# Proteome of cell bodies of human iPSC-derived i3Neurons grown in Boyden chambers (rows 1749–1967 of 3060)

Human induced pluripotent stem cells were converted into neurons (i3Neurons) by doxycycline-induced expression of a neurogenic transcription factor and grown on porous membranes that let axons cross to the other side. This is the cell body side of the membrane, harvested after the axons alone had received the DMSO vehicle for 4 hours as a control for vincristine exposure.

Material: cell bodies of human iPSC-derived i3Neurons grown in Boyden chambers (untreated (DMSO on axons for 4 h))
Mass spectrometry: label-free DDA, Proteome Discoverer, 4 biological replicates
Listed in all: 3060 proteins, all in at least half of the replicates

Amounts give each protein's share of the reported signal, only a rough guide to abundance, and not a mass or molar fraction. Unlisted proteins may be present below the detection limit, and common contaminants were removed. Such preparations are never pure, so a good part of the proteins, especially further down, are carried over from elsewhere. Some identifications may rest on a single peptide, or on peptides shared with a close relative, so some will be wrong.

| Rank | Gene name | Abundance (ppm) |
| --- | --- | --- |
| 1749 | PCBP3 | 27 |
| 1750 | PIGS | 27 |
| 1751 | MARCHF5 | 27 |
| 1752 | WASHC5 | 27 |
| 1753 | KPNA4 | 27 |
| 1754 | GHITM | 27 |
| 1755 | CFL2 | 27 |
| 1756 | RPL36A | 27 |
| 1757 | NPTX1 | 27 |
| 1758 | GOLT1B | 27 |
| 1759 | LUC7L3 | 27 |
| 1760 | DNAJB1 | 27 |
| 1761 | TPPP3 | 27 |
| 1762 | DBI | 27 |
| 1763 | EPHA4 | 27 |
| 1764 | PEX11B | 27 |
| 1765 | ACYP1 | 26 |
| 1766 | PGP | 26 |
| 1767 | NT5DC3 | 26 |
| 1768 | RABEP1 | 26 |
| 1769 | ALDH1A1 | 26 |
| 1770 | EIF2B2 | 26 |
| 1771 | UQCRQ | 26 |
| 1772 | LAS1L | 26 |
| 1773 | FKBP10 | 26 |
| 1774 | GNPDA1 | 26 |
| 1775 | BCS1L | 26 |
| 1776 | DNAJC6 | 26 |
| 1777 | SF3B4 | 26 |
| 1778 | RCC2 | 26 |
| 1779 | AARSD1 | 26 |
| 1780 | STRA6 | 26 |
| 1781 | EIF3G | 26 |
| 1782 | PLXNB2 | 26 |
| 1783 | NECAP1 | 26 |
| 1784 | USP39 | 26 |
| 1785 | LUC7L | 26 |
| 1786 | LAMB1 | 26 |
| 1787 | KPNA2 | 26 |
| 1788 | TNPO2 | 26 |
| 1789 | DNM2 | 26 |
| 1790 | TTC5 | 26 |
| 1791 | RHBDD2 | 26 |
| 1792 | RCC1 | 26 |
| 1793 | LSM2 | 25 |
| 1794 | GCDH | 25 |
| 1795 | PSME4 | 25 |
| 1796 | MAPK8IP3 | 25 |
| 1797 | NUP107 | 25 |
| 1798 | RAE1 | 25 |
| 1799 | MT-ND2 | 25 |
| 1800 | CLIC4 | 25 |
| 1801 | GM2A | 25 |
| 1802 | SIRT2 | 25 |
| 1803 | CYFIP1 | 25 |
| 1804 | POGZ | 25 |
| 1805 | CNPY2 | 25 |
| 1806 | AIMP1 | 25 |
| 1807 | YLPM1 | 25 |
| 1808 | ACSS2 | 25 |
| 1809 | EXOC1 | 25 |
| 1810 | GNAZ | 25 |
| 1811 | KLC4 | 25 |
| 1812 | CRABP1 | 25 |
| 1813 | FTO | 25 |
| 1814 | PFDN4 | 25 |
| 1815 | TPD52L2 | 25 |
| 1816 | CACNA2D2 | 25 |
| 1817 | RAC3 | 25 |
| 1818 | STT3B | 25 |
| 1819 | UCHL3 | 25 |
| 1820 | NHLRC2 | 25 |
| 1821 | MFN2 | 25 |
| 1822 | MTX1 | 25 |
| 1823 | KIF27 | 24 |
| 1824 | IQGAP1 | 24 |
| 1825 | MRPS35 | 24 |
| 1826 | IVD | 24 |
| 1827 | CNN3 | 24 |
| 1828 | TRIM3 | 24 |
| 1829 | LSM7 | 24 |
| 1830 | STAM | 24 |
| 1831 | MB21D2 | 24 |
| 1832 | RBM10 | 24 |
| 1833 | ALDH16A1 | 24 |
| 1834 | TSPAN7 | 24 |
| 1835 | PPP3CC | 24 |
| 1836 | GTF2F1 | 24 |
| 1837 | OGT | 24 |
| 1838 | ERG28 | 24 |
| 1839 | RAB39B | 24 |
| 1840 | ARRB1 | 24 |
| 1841 | BIN1 | 24 |
| 1842 | SEC23IP | 24 |
| 1843 | CASP3 | 24 |
| 1844 | SMARCB1 | 24 |
| 1845 | CAMSAP3 | 24 |
| 1846 | CLPB | 23 |
| 1847 | USP47 | 23 |
| 1848 | STX6 | 23 |
| 1849 | AGAP1 | 23 |
| 1850 | RAB3GAP1 | 23 |
| 1851 | KGD4 | 23 |
| 1852 | RECQL | 23 |
| 1853 | DIS3L2 | 23 |
| 1854 | SLTM | 23 |
| 1855 | AAMP | 23 |
| 1856 | HTT | 23 |
| 1857 | ZC2HC1A | 23 |
| 1858 | ENOPH1 | 23 |
| 1859 | SLC35A4 | 23 |
| 1860 | DIAPH1 | 23 |
| 1861 | BCL2L1 | 23 |
| 1862 | AGTPBP1 | 23 |
| 1863 | TAF15 | 23 |
| 1864 | ELP1 | 23 |
| 1865 | ATP1B2 | 23 |
| 1866 | SRGAP2 | 23 |
| 1867 | PPP2R5E | 23 |
| 1868 | VPS4B | 23 |
| 1869 | ARL2 | 23 |
| 1870 | HDHD5 | 23 |
| 1871 | PPP4R3A | 22 |
| 1872 | ARFGEF3 | 22 |
| 1873 | ARL1 | 22 |
| 1874 | ENAH | 22 |
| 1875 | SCD | 22 |
| 1876 | PSEN1 | 22 |
| 1877 | DHX36 | 22 |
| 1878 | PGM2 | 22 |
| 1879 | C2CD5 | 22 |
| 1880 | SACS | 22 |
| 1881 | U2SURP | 22 |
| 1882 | SRSF9 | 22 |
| 1883 | ELMO1 | 22 |
| 1884 | DCAKD | 22 |
| 1885 | SLC27A4 | 22 |
| 1886 | HINT2 | 22 |
| 1887 | CNIH4 | 22 |
| 1888 | SYT11 | 22 |
| 1889 | SCAMP3 | 22 |
| 1890 | IGSF21 | 22 |
| 1891 | SLC18A2 | 22 |
| 1892 | SRPRB | 22 |
| 1893 | MCCC2 | 22 |
| 1894 | PMVK | 22 |
| 1895 | IGLON5 | 21 |
| 1896 | PRPF31 | 21 |
| 1897 | TNPO3 | 21 |
| 1898 | MRPS27 | 21 |
| 1899 | PDE4D | 21 |
| 1900 | CHMP6 | 21 |
| 1901 | MRPL38 | 21 |
| 1902 | SEC24B | 21 |
| 1903 | MRPL37 | 21 |
| 1904 | SMARCA4 | 21 |
| 1905 | SRSF11 | 21 |
| 1906 | NMT1 | 21 |
| 1907 | IGFBPL1 | 21 |
| 1908 | PEA15 | 21 |
| 1909 | ACBD3 | 21 |
| 1910 | STK4 | 21 |
| 1911 | MMAB | 21 |
| 1912 | TUBB1 | 21 |
| 1913 | ARSA | 21 |
| 1914 | WDR37 | 21 |
| 1915 | CNOT9 | 21 |
| 1916 | PRKCA | 21 |
| 1917 | GFUS | 21 |
| 1918 | TAOK1 | 20 |
| 1919 | PPP1R2B | 20 |
| 1920 | FIBP | 20 |
| 1921 | GYS1 | 20 |
| 1922 | GAN | 20 |
| 1923 | VKORC1L1 | 20 |
| 1924 | PRPF6 | 20 |
| 1925 | CNTNAP2 | 20 |
| 1926 | SELENOH | 20 |
| 1927 | BOD1L1 | 20 |
| 1928 | SEC61A1 | 20 |
| 1929 | MTMR1 | 20 |
| 1930 | PPP6R3 | 20 |
| 1931 | SNX2 | 20 |
| 1932 | VPS45 | 20 |
| 1933 | CA4 | 20 |
| 1934 | SPECC1L | 20 |
| 1935 | REEP1 | 20 |
| 1936 | REEP2 | 20 |
| 1937 | CLPP | 20 |
| 1938 | GET4 | 20 |
| 1939 | COL6A1 | 20 |
| 1940 | LLGL1 | 20 |
| 1941 | GABBR2 | 20 |
| 1942 | SMARCE1 | 20 |
| 1943 | GNG3 | 20 |
| 1944 | RBX1 | 20 |
| 1945 | TIAL1 | 20 |
| 1946 | DMTN | 20 |
| 1947 | TWF1 | 20 |
| 1948 | DRG1 | 20 |
| 1949 | FARP1 | 20 |
| 1950 | PTDSS1 | 20 |
| 1951 | ABR | 20 |
| 1952 | NDUFAF3 | 20 |
| 1953 | MYBBP1A | 20 |
| 1954 | GTF3C4 | 19 |
| 1955 | DUSP3 | 19 |
| 1956 | CPSF3 | 19 |
| 1957 | RER1 | 19 |
| 1958 | NFU1 | 19 |
| 1959 | LMNA | 19 |
| 1960 | EIF3J | 19 |
| 1961 | TIMM23 | 19 |
| 1962 | NUP214 | 19 |
| 1963 | CAMK2D | 19 |
| 1964 | UBAP2L | 19 |
| 1965 | MAP2K2 | 19 |
| 1966 | RTN4RL2 | 19 |
| 1967 | SKIC3 | 19 |